hh2b (Histone H2B) in Neurospora crassa [P37210]

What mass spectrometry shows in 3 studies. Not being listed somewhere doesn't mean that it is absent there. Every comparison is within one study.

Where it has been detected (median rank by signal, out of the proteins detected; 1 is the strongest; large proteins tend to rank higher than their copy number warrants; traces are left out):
- cultured cells: no. 240 of 3200 (2 studies, 60 to 420)
- conidia: no. 640 of 3600 (1 study)
- mycelium: no. 670 of 3600 (1 study)